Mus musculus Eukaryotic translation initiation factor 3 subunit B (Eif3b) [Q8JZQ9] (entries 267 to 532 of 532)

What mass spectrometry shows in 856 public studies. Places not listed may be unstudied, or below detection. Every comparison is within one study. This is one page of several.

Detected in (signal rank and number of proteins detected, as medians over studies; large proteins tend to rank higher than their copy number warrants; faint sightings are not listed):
- saliva — no. 910 of 2700 (1 study)
- rectus femoris muscle — no. 910 of 2700 (1 study)
- brain — no. 1300 of 5000 (42 studies, middle half 880 to 1500)
- heart left ventricle — no. 1200 of 4200 (5 studies, 740 to 1300)
- pulmonary artery smooth muscle cells — no. 840 of 2200 (1 study)
- peripheral nerve — no. 970 of 2900 (1 study)
- full-grown oocytes — no. 1000 of 3200 (2 studies, 700 to 1300)
- hippocampal slice culture — no. 760 of 1800 (1 study)
- subcutaneous white adipose tissue — no. 1400 of 6100 (3 studies, 990 to 1500)
- sperm — no. 1200 of 4200 (3 studies, 880 to 1600)
- primary hepatocytes — no. 1300 of 4900 (2 studies, 760 to 1800)
- kidney (Mus musculus with Mouse kidney parvovirus) — no. 840 of 2100 (1 study)
- heart — no. 1100 of 3800 (30 studies, middle half 940 to 1500)
- hippocampal graft (Homo sapiens with Mus musculus) — no. 1600 of 7600 (1 study)
- Hoxb8-derived neutrophils — no. 1200 of 3900 (1 study)
- 4-cell embryo — no. 850 of 2000 (3 studies, 840 to 1600)
- kidney tubules — no. 1500 of 6100 (2 studies, 1200 to 1700)
- cultured hippocampal neurons — no. 1200 of 4400 (1 study)
- oocytes — no. 850 of 2000 (7 studies, 400 to 1600)
- aorta — no. 1200 of 4000 (4 studies, 1100 to 1300)
- ventral tegmental area — no. 1100 of 3200 (1 study)
- 1-cell embryo — no. 940 of 2500 (1 study)
- liver-recruited macrophages — no. 1300 of 4600 (1 study)
- left ventricle — no. 1300 of 4800 (5 studies, 1100 to 1700)
- 8-cell embryo — no. 830 of 1900 (4 studies, 600 to 1200)
- skeletal muscle fibers — no. 780 of 1700 (2 studies, 650 to 920)
- hippocampal CA pyramidal cell layer — no. 1200 of 3800 (1 study)
- suprachiasmatic nucleus — no. 740 of 1500 (1 study)
- subcutaneous adipose tissue — no. 1500 of 6200 (2 studies, 1100 to 1900)
- dentate gyrus granule cell layer — no. 1200 of 3700 (1 study)
- striatum — no. 1400 of 5400 (8 studies, middle half 1300 to 1600)
- aortic arch — no. 860 of 1900 (2 studies, 620 to 1100)
- gastrocnemius muscle — no. 1200 of 3800 (4 studies, 840 to 1800)
- late 2-cell embryo — no. 1400 of 5200 (2 studies, 1100 to 1700)
- heart infarct border zone — no. 1100 of 2900 (1 study)
- late 1-cell embryo — no. 1400 of 5200 (2 studies, 1100 to 1700)
- 2-cell embryo — no. 960 of 2200 (1 study)
- retina — no. 1100 of 3100 (13 studies, middle half 1000 to 1300)
- bone marrow-derived macrophages (Mus musculus with Mycobacterium avium) — no. 950 of 2100 (1 study)
- visceral adipose tissue — no. 1700 of 6300 (2 studies, 1100 to 2200)
- hippocampus — no. 1400 of 4300 (41 studies, middle half 1100 to 1700)
- synovial fluid — no. 930 of 2000 (1 study)
- extensor digitorum longus muscle — no. 1200 of 3400 (2 studies, 1100 to 1400)
- sciatic nerve — no. 1600 of 5500 (6 studies, 460 to 2100)
- cerebral cortex — no. 1400 of 4500 (15 studies, middle half 950 to 1600)
- abscess interface (Mus musculus with Staphylococcus aureus) — no. 1000 of 2200 (1 study)
- cochlea — no. 770 of 1300 (1 study)
- prostate — no. 1200 of 3100 (2 studies, 1200 to 1300)
- metaphase II oocytes — no. 940 of 1600 (1 study)
- flexor digitorum brevis muscle — no. 970 of 1700 (1 study)
- corpus callosum — no. 1700 of 5100 (2 studies, 1400 to 2000)
- olfactory bulb — no. 1400 of 3600 (3 studies, 860 to 2000)
- superior mesenteric artery — no. 1200 of 2400 (1 study)
- frontal cortex — no. 1800 of 5400 (2 studies, 1400 to 2200)
- tibialis anterior muscle — no. 1100 of 2000 (3 studies, 840 to 1200)
- blood plasma — no. 1200 of 2400 (1 study)
- cerebellum — no. 1500 of 3600 (11 studies, middle half 1400 to 1600)
- cortical GFP-negative cells — no. 1600 of 3900 (2 studies, 1300 to 1900)
- spinal cord — no. 1500 of 3400 (4 studies, 1100 to 1800)
- kidney cortex — no. 1100 of 1700 (2 studies, 980 to 1200)
- triceps brachii muscle — no. 1200 of 2000 (1 study)
- cortex — no. 1700 of 4200 (3 studies, 1200 to 3900)
- tendon — no. 1500 of 3000 (2 studies, 1100 to 1800)
- dentate gyrus — no. 1800 of 3800 (2 studies, 1700 to 1900)
- cerebrospinal fluid — no. 1500 of 2800 (1 study)
- muscle-tendon junction — no. 1800 of 3400 (1 study)
- medial prefrontal cortex — no. 1500 of 2400 (1 study)
- aortic root — no. 1600 of 2400 (1 study)
- circle of Willis — no. 2100 of 4000 (1 study)
- mammary xenograft tumor (Homo sapiens with Mus musculus) — no. 4700 of 8100 (1 study)

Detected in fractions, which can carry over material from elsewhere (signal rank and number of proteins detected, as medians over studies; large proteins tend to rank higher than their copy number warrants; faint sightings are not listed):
- J774 macrophages, light membranes — no. 34 of 3100 (1 study)
- testis, 80S ribosomes — no. 47 of 1400 (1 study)
- macrophages, ribosomes — no. 56 of 1400 (1 study)
- 3T3-J2 fibroblasts, culture medium — no. 49 of 1100 (1 study)
- MH-S cells, extracellular vesicles — no. 110 of 4300 (1 study)
- neocortex, 80S ribosomes — no. 81 of 2200 (1 study)
- embryonic stem cells, ribosome-associated proteins — no. 63 of 730 (1 study)
- embryonic stem cells, cytosol — no. 160 of 3300 (1 study)
- embryonic stem cells, ribosome pellet — no. 77 of 730 (1 study)
- embryonic fibroblasts, membranes — no. 190 of 3700 (1 study)
- embryonic tissues, ribosomes — no. 77 of 570 (1 study)
- embryonic fibroblasts, chromatin gradient fraction 3 — no. 110 of 990 (1 study)
- bone marrow, cytoplasm — no. 310 of 7300 (1 study)
- brain endothelial cells, extracellular vesicles — no. 270 of 4900 (1 study)
- neocortex, polysomes — no. 170 of 2000 (1 study)
- pancreatic cancer cells, culture medium — no. 230 of 2800 (1 study)
- pancreas, soluble fraction — no. 280 of 4000 (1 study)
- small intestinal epithelial cells, cytosol — no. 360 of 4900 (1 study)
- liver, extracellular vesicles — no. 190 of 1400 (1 study)
- SCLC cells, extracellular vesicles — no. 240 of 2300 (1 study)
- primary myoblasts, cytoplasm — no. 320 of 3800 (1 study)
- embryonic stem cells, nucleus — no. 400 of 5400 (2 studies, 230 to 560)
- cerebral cortex, cytosol — no. 500 of 8200 (1 study)
- forebrain, ribosome-enriched fraction — no. 120 of 400 (1 study)
- embryonic fibroblasts, cytoplasm — no. 270 of 2000 (1 study)
- hippocampus, cytosol — no. 530 of 7800 (1 study)
- cortical cultures, culture medium (Mus musculus with Human alphaherpesvirus 1) — no. 310 of 2600 (1 study)
- cortical cultures, culture medium — no. 320 of 2500 (1 study)
- dermal microvascular endothelial cells, extracellular vesicles — no. 370 of 3300 (1 study)
- MC3T3-E1 osteoblasts, extracellular vesicles — no. 170 of 650 (1 study)
- brain, nucleus — no. 360 of 3100 (1 study)
- mesothelial cells, cytosol — no. 430 of 4200 (1 study)
- bone marrow c-Kit+ cells, culture medium — no. 220 of 1000 (1 study)
- embryonic stem cells, nuclear extract — no. 350 of 2700 (1 study)
- MC38 cells, culture medium — no. 290 of 1800 (1 study)
- cortical neurons, membranes — no. 310 of 1900 (1 study)
- liver, cytoplasm — no. 580 of 6600 (1 study)
- T-cell blasts, exosomes — no. 430 of 3500 (1 study)
- hepatocytes, culture medium — no. 270 of 1400 (1 study)
- hepatic stellate cells, cytosol — no. 420 of 3100 (1 study)
- intestinal organoids, mitochondria — no. 390 of 2700 (1 study)
- TKE2 cells, extracellular vesicles — no. 260 of 1200 (1 study)
- frontal cortex, synaptosomes — no. 430 of 3000 (1 study)
- cancer-associated fibroblasts, culture medium — no. 470 of 3400 (1 study)
- 9091 pancreatic cancer cells, culture medium — no. 430 of 2700 (1 study)
- bone marrow-derived macrophages, culture medium — no. 290 of 1200 (1 study)
- astrocytes, culture medium — no. 500 of 3400 (1 study)
- heart left ventricle, soluble fraction — no. 540 of 3800 (1 study)
- C2C12 cells, cytoplasm — no. 730 of 6900 (1 study)
- skeletal muscle, cytosol — no. 350 of 1500 (1 study)
- spinal cord, insoluble fraction — no. 570 of 3800 (1 study)
- bone marrow neutrophils, neutrophil extracellular traps — no. 640 of 4600 (1 study)
- iKras PDAC cells, RNA-bound proteins (OOPS interface) — no. 480 of 2600 (1 study)
- 4T1 cells, extracellular vesicles — no. 320 of 1100 (1 study)
- liver, post-nuclear supernatant — no. 620 of 3800 (1 study)
- GT1-7 cells, mitochondria — no. 610 of 3400 (1 study)
- stem cells, chromatin — no. 690 of 4300 (1 study)
- GT1-7 cells, light organelle pellet — no. 630 of 3500 (1 study)
- 8661 pancreatic cancer cells, culture medium — no. 550 of 2600 (1 study)
- cortical neuron soma, soma — no. 820 of 5800 (1 study)
- blood plasma, extracellular vesicles — no. 430 of 1500 (1 study)
- bone marrow neutrophils, neutrophil extracellular traps (Mus musculus with SFTS virus) — no. 720 of 4200 (1 study)
- epiblast stem cells, chromatin — no. 710 of 4000 (1 study)
- cytotoxic T cells, extracellular vesicles — no. 450 of 1500 (1 study)
- primary hepatocytes, culture medium — no. 610 of 2900 (1 study)
- retina photoreceptor segments, photoreceptor segments — no. 640 of 3000 (1 study)
- bone marrow-derived dendritic cells, phagosomes — no. 560 of 2300 (1 study)
- iKras PDAC cells, OOPS organic phase — no. 610 of 2600 (1 study)
- retina, membranes — no. 800 of 4200 (1 study)
- gastrocnemius muscle, soluble fraction — no. 820 of 4300 (1 study)
- gonadal white adipocytes, culture medium — no. 1000 of 6900 (1 study)
- liver, nuclear extract — no. 1000 of 6500 (1 study)
- bone marrow, membranes — no. 1200 of 8500 (1 study)
- small intestinal epithelial cells, membranes — no. 1000 of 6400 (1 study)
- brain microvessels, microvascular fragments — no. 1200 of 9100 (1 study)
- E0771 LM2 cells, plasma membrane — no. 760 of 3300 (1 study)
- embryonic stem cells, mitotic chromosomes — no. 760 of 3100 (1 study)
- T-cell blasts, T-cell immunological synaptosomes — no. 800 of 3300 (1 study)
- RAW264.7 cells, phagosomes — no. 740 of 2800 (1 study)
- heart, membranes — no. 990 of 4900 (1 study)
- pluripotent stem cells, chromatin — no. 1100 of 5600 (1 study)
- liver, nucleus — no. 770 of 2800 (1 study)
- retina outer nuclear layer, outer nuclear layer — no. 840 of 3200 (1 study)
- mesothelial cells, membranes — no. 1200 of 6000 (1 study)
- tail tendon, soluble fraction — no. 760 of 2500 (1 study)
- lung, nuclear extract — no. 1300 of 7400 (1 study)
- hepatic stellate cells, membranes — no. 940 of 3900 (1 study)
- lung, extracellular vesicles — no. 910 of 3600 (1 study)
- cerebral cortex, synaptosomes — no. 1400 of 8100 (1 study)
- hippocampus, synaptosomes — no. 1400 of 8100 (1 study)
- cerebral cortex, synaptoneurosomes — no. 1500 of 8600 (1 study)
- kidney, nuclear extract — no. 1400 of 7200 (1 study)
- brown adipocytes, mitochondria — no. 930 of 3200 (1 study)
- early differentiated embryonic stem cells, chromatin — no. 1200 of 4200 (1 study)
- striatum, synaptosomes — no. 2000 of 7800 (1 study)
- C2C12 cells, nucleus — no. 1700 of 5800 (1 study)
- embryonic stem cells, chromatin — no. 2000 of 7900 (1 study)

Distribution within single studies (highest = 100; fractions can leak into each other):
- blastocyst 100, morula 33, 8-cell embryo 12, germinal vesicle oocytes 10, down to 2-cell embryo 7
- liver 100, kidney 80, brain 51
- thymus 100, spleen 61, lung 30, kidney 4
- blastocyst 100, morula 61, 8-cell embryo 53, MII oocytes 38, down to late 1-cell embryo 32
- brain nucleus 100, liver nucleus 29, brain pericentric heterochromatin 9, liver pericentric heterochromatin 3
- BV-2 cells 100, cultured microglia 56, microglia 23
- liver 100, kidney 75, brain 55
- bone marrow 100, spleen 81, liver 64, large intestine 55, down to brain 32
- paw skin 100, dorsal root ganglion 76, sciatic nerve 28, dorsal spinal cord 26
- fractions of neural stem cells: cytosol 100, whole 59, nucleus 21
- fractions of 4T1 cells: large extracellular vesicles 100, 2800 g pellet 89, small extracellular vesicles 86, blebbisomes 86, down to motile vesicles 26

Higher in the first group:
- aorta segments of adult male Ldlr-/- mice | angiotensin II infusion vs saline | 2.3× (n=48)
- primary B cells from mouse lymph nodes, activated in culture | LPS + IL-4 stimulation vs naive | 2.3× (n=3)
- primary B cells from mouse lymph nodes | activated vs naive | 3.4× (n=3)
- CD19+ B cells sorted from lymph nodes of adult C57BL/6 mice | LPS and IL-4 (24 h) vs naive | 2.3× (n=3)
- B cells purified from lymph nodes of adult C57BL/6 mice | anti-CD40 (40 h) vs naive | 1.7× (n=3)
- B cells purified from lymph nodes of adult C57BL/6 mice | anti-CD40 + IL-4 (40 h) vs naive | 1.7× (n=3)
- B cells purified from lymph nodes of adult C57BL/6 mice | anti-IgM (40 h) vs naive | 2.7× (n=3)
- B cells purified from lymph nodes of adult C57BL/6 mice | anti-IgM + anti-CD40 (40 h) vs naive | 2.8× (n=3); this study has 2 more such comparisons
- blastocysts from C57BL/6J female x PWK/PhJ male mice, cultured in vitro from 8-cell embryos vs full-grown oocytes of C57BL/6J female mice | blastocyst vs full-grown oocyte | 2.9× (n=2)
- CD8+ T cells from wild-type mice | CD3/CD28 stimulation for 48 h vs not stimulated, Foxk1 knockout | 2.1× (n=4)
- hearts of 26-day-old Bud23 fl/fl mice | Bud23 knockout (Mck-Cre) vs Cre-negative littermate control | 1.6× (n=3)
- heart of young mice | cardiac-specific Cox10 knockout vs wild type | 1.3× (n=5)
- heart tissue of mice | Barth syndrome model vs wild type, both given solvent | 5.1× (n=3)
- liver of LAP-tTA/tetO-MYC mice | MYC-driven hepatocellular carcinoma (MYC on) vs normal liver (MYC off) | 3.5× (n=9)
- mouse oocytes and pre-implantation embryos, zona pellucida removed | morula vs 8-cell embryo | 2.7× (n=2)
- naive CD4+ T cells purified from spleens of mice | 24 h activation with anti-CD3/CD28 vs resting, young mice | 1.9× (n=3)
- serum-free culture medium (secretome) of mouse RAW 264.7 macrophage cells | LPS (24 h) vs untreated | 4.8× (n=3)

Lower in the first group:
- brain of C57BL/6J mice | 4 weeks vs 1 week of age | 1.8× (n=9)
- conditioned serum-free medium of differentiated C2C12 myotubes | insulin (10 nM, 6 h) vs untreated | 1.6× (n=5)
- neutrophils differentiated from mouse Hoxb8 cells for 4 days vs mouse Hoxb8 cell-derived progenitors, before differentiation | day 4 neutrophils vs day 0 progenitors, control cells | 1.8× (n=3)
- matrix vesicles isolated from extracellular matrix of MC3T3-E1 mouse osteoblast cultures | day 21 vs day 7 of osteogenic differentiation | 1.4× (n=3)

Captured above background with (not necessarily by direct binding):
- alpha-TC1.6 mouse pancreatic alpha cells | SMNDC1 pull-down vs control pull-down | quantified only in SMNDC1 IP (n=2)
- streptavidin pull-downs of biotinylated proteins from isolated cortical blood vessels of adult mice with astrocyte-specific AAV expression | astrocyte TurboID endfoot pull-down vs tdTomato control pull-down, both PBS-injected | quantified only in TurboID PBS (n=3)
- brain tissue of wild-type and R6/2 Huntington's disease model mice, co-immunoprecipitation | anti-RBM5 rabbit antibody pull-down vs no-antibody control, wild type | quantified only in WT RBM5 rabbit Ab (n=4)
- immunoprecipitates from brain hemispheres of newborn (P0) mice | anti-MYT1L pull-down vs IgG control, in homozygous Myt1l mutant mice | 150× (n=3)
- streptavidin pull-downs of biotinylated proteins from BV-2 mouse microglia expressing TurboID alone vs streptavidin pull-downs of biotinylated proteins from untransduced BV-2 mouse microglia | TurboID-expressing cells vs untransduced cells, both with biotin and PBS | 6.3× (n=3)
- BiCAP GFP-trap pull-downs of FAM134B1-Venus fragment complexes from C2C12 myotubes | doxycycline-induced V2 complementation vs no doxycycline | 2.8× (n=4)
- affinity pull-downs from cultured mouse cells | wild-type bait pull-down vs control pull-down | 2.4× (n=3)
- anti-GR ChIP pull-downs from mouse embryonic fibroblasts | anti-GR pull-down vs IgG pull-down, in wild-type cells | 3.7× (n=3)
- anti-FLAG pull-downs from Eif4a2-knockout mouse embryonic stem cells | FLAG-Eif4a2 isoform 1 pull-down vs empty FLAG vector | 16× (n=3)
- EU-RNA click-chemistry pull-downs from mouse embryonic stem cells | EU-labelled vs no-EU control, 0 h of NANOG degradation | quantified only in EU 0 h (n=3)
- EU-RNA click-chemistry pull-downs from mouse embryonic stem cells | EU-labelled vs no-EU control, 2 h of NANOG degradation | quantified only in EU 2 h (n=3)
- nucleic acid affinity pull-downs from lysates of mouse RAW 264.7 macrophages | 5' cap0 ssRNA vs 5' hydroxyl ssRNA | 10× (n=4)
- nucleic acid affinity pull-downs from lysates of mouse RAW 264.7 macrophages | 5' cap1 ssRNA vs 5' hydroxyl ssRNA | 5.5× (n=4)
- nucleic acid affinity pull-downs from lysates of mouse RAW 264.7 macrophages | 5' cap0 dsRNA vs 5' hydroxyl dsRNA | 1700× (n=4)

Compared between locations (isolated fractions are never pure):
- Mus musculus 4T1 cells | big EVs vs small EVs | 4.8× higher (n=3)
- extracellular vesicles from mouse 4T1 breast cancer cells | MoVes vs small EVs | 3× lower (n=3)
- extracellular vesicles from mouse 4T1 breast cancer cells | MoVes vs large EVs | 4.5× lower (n=3)
- Mus musculus | dorsal spinal cord vs dorsal root ganglia | 2.8× lower (n=6)
- Mus musculus | kidney vs brain | 1.5× higher (n=2)
- Mus musculus | kidney vs brain | 1.3× higher (n=2)
- Mus musculus nuclear extract | kidney vs liver, ZT7 | 1.7× lower (n=3)
- Mus musculus | liver vs brain | 2× higher (n=2)
- Mus musculus liver | pericentric heterochromatin vs whole nuclei, liver | 11× lower (n=3)
- Mus musculus | liver vs brain | 1.8× higher (n=2)
- Mus musculus | lung vs kidney | 6.4× higher (n=3)
- Mus musculus membranes | lung vs liver | 1.9× lower (n=3)
- Mus musculus nuclear extract | lung vs liver, ZT7 | 2.3× lower (n=3)
- mouse neural stem cells | nucleus vs whole cell input | 2.8× lower (n=4)
- mouse neural stem cells | nucleus vs cytosol | 4.8× lower (n=4)
- Mus musculus | outer nuclear layer vs photoreceptor segments, in control mice | 1.5× lower (n=6)
- Mus musculus T-cell blasts | TIS vs parental cell lysate | 3.5× lower (n=3)
- Mus musculus T-cell blasts | exosomes vs parental cell lysate | 5.8× lower (n=3)
- Mus musculus T-cell blasts | TIS vs parental cell lysate | 5.3× lower (n=3)
- Mus musculus T-cell blasts | exosomes vs parental cell lysate | 1.5× lower (n=3)

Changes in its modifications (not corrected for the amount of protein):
- S111 phosphorylation (Q8JZQ9): mouse Ba/F3 cells expressing FLT3-ITD with the insertion in the juxtamembrane domain | quizartinib (24 h) vs untreated | 4.1× lower (n=4)
- S111 phosphorylation (Q8JZQ9): Erk1-knockout, Erk2-null mouse embryonic stem cells expressing analogue-sensitive Erk2 Q103A and inducible cRAF-ErT2 | 4OHT induction of cRAF-ErT2 (2 h) vs non-induced, both with DMSO | 2.5× higher (n=3)
- S111 phosphorylation (Q8JZQ9): Erk1-knockout, Erk2-null mouse embryonic stem cells expressing analogue-sensitive Erk2 Q103A and inducible cRAF-ErT2 | 1-NM-PP1 vs DMSO pretreatment, both with 4OHT induction | 2.3× lower (n=3)
- S111 phosphorylation (Q8JZQ9): hippocampus of adult male C57BL/6N mice | pilocarpine-induced status epilepticus vs mock treatment, both 24 h after, diazepam given to both | 1.6× higher (n=4)
- S111 phosphorylation (Q8JZQ9): quiescent primary lung fibroblasts from mice, grown to confluence in culture | 450 mOsm/l medium vs 350 mOsm/l control, both at 37 °C | 1.5× lower (n=2)
- S111 phosphorylation (Q8JZQ9): mouse NIH3T3 cell clones stably expressing human Erk1 | BVD-523 vs no inhibitor, wild-type Erk1, day 3 | 4.3× lower (n=3)
- S111 phosphorylation (Q8JZQ9): mouse NMuMG mammary epithelial cells stably expressing the indicated construct | Fgfr2 lacking exon 18 overexpression vs GFP | 3.8× higher (n=4)
- S111 phosphorylation (Q8JZQ9): mouse NMuMG mammary epithelial cells stably expressing the indicated construct | Fgfr2 lacking exon 18 fused to Bicc1 vs full-length Fgfr2 fused to Bicc1 | 2.9× higher (n=3)
- S120 phosphorylation (Q8JZQ9): cortex of 4-6 week-old mice | TrkC D240A;D242A knock-in vs wild type | 1.6× lower (n=4)
- S120 phosphorylation (Q8JZQ9): quiescent primary lung fibroblasts from mice, grown to confluence in culture | 32 °C vs 37 °C, both in 350 mOsm/l medium | 1.6× higher (n=2)
- S120 phosphorylation (Q8JZQ9): mouse NIH3T3 cell clones stably expressing human Erk1 | day 3 vs day 1 after plating, Erk1 R84H | 2× higher (n=3)
- S120+S123 phosphorylation (Q8JZQ9): cortex of 4-6 week-old mice | TrkC D240A;D242A knock-in vs wild type | 1.7× lower (n=4)
- S123 phosphorylation (Q8JZQ9): Erk1-knockout, Erk2-null mouse embryonic stem cells expressing analogue-sensitive Erk2 Q103A and inducible cRAF-ErT2 | 1-NM-PP1 vs DMSO pretreatment, both with 4OHT induction | 1.4× higher (n=3)
- S123 phosphorylation (Q8JZQ9): mouse NIH3T3 cell clones stably expressing human Erk1 | day 3 vs day 1 after plating, Erk1 R84H | 1.9× higher (n=3)
- S141 phosphorylation (Q8JZQ9): mouse Ba/F3 pro-B cells expressing JAK2 V617F | Ybx1 shRNA knockdown vs non-targeting shRNA | 2.9× lower (n=4)
- S141 phosphorylation (Q8JZQ9): quiescent primary lung fibroblasts from mice, grown to confluence in culture | 32 °C vs 37 °C, both in 350 mOsm/l medium | 1.5× higher (n=2)
- S143 phosphorylation (Q8JZQ9): quiescent primary lung fibroblasts from mice, grown to confluence in culture | 32 °C vs 37 °C, both in 350 mOsm/l medium | 1.4× higher (n=2)
- S143 phosphorylation (Q8JZQ9): mouse NIH3T3 cell clones stably expressing human Erk1 | day 3 vs day 1 after plating, Erk1 R84H | 3.6× higher (n=3)
- S153 phosphorylation (Q8JZQ9): quiescent primary lung fibroblasts from mice, grown to confluence in culture | 32 °C vs 37 °C, both in 350 mOsm/l medium | 1.4× higher (n=2)
- S265 phosphorylation (Q8JZQ9): ULK1/ULK2 double knockout mouse embryonic fibroblasts | human ULK1 re-expression vs vector control, both starved in HBSS | 5.5× higher (n=5)
- S40 phosphorylation (Q8JZQ9): mouse NIH3T3 cell clones stably expressing human Erk1 | day 3 vs day 1 after plating, Erk1 R84H | 4.8× higher (n=3)
- S75 phosphorylation (Q8JZQ9): mouse Ba/F3 pro-B cells expressing JAK2 | JAK2 V617F vs wild-type JAK2, both untreated | 1.7× higher (n=4)
- S79 phosphorylation (Q8JZQ9): hearts of 15-week-old male FVB mice | ErbB2 knock-in with ERRα knockout vs wild type | 2.8× lower (n=5)
- S79 phosphorylation (Q8JZQ9): quiescent primary lung fibroblasts from mice, grown to confluence in culture | 32 °C vs 37 °C, both in 350 mOsm/l medium | 1.5× higher (n=2)
- S84 phosphorylation (Q8JZQ9): mouse embryonic stem cells (E14TG2a) differentiated towards epiblast-like cells | 72 h of epiblast-like cell induction vs untreated | 5.9× higher (n=4)
- S84 phosphorylation (Q8JZQ9): mouse NIH3T3 cell clones stably expressing human Erk1 | BVD-523 vs no inhibitor, Erk1 R84S, day 3 | 15× higher (n=3)
- S88 phosphorylation (Q8JZQ9): mouse 3T3-L1 adipocytes differentiated in culture | antimycin A vs untreated, both unstimulated | 1.9× lower (n=4)
- S88 phosphorylation (Q8JZQ9): mouse Ba/F3 pro-B cells expressing JAK2 | JAK2 V617F vs wild-type JAK2, both untreated | 1.6× higher (n=4)
- S88 phosphorylation (Q8JZQ9): hippocampus of adult male C57BL/6N mice | pilocarpine-induced status epilepticus vs mock treatment, both 4 h after, diazepam given to both | 1.4× higher (n=4)
- S90 phosphorylation (Q8JZQ9): mouse NMuMG mammary epithelial cells stably expressing the indicated construct | Fgfr2 lacking exon 18 overexpression vs GFP | 1.6× lower (n=4)
- T72 phosphorylation (Q8JZQ9): quiescent primary lung fibroblasts from mice, grown to confluence in culture | 32 °C vs 37 °C, both in 350 mOsm/l medium | 1.5× higher (n=2)
- T74 phosphorylation (Q8JZQ9): quiescent primary lung fibroblasts from mice, grown to confluence in culture | 32 °C vs 37 °C, both in 350 mOsm/l medium | 1.4× higher (n=2)
- Y328 phosphotyrosine (Q8JZQ9): mouse NMuMG mammary epithelial cells stably expressing the indicated construct | Fgfr2 lacking exon 18 vs full-length Fgfr2 | 2× lower (n=3)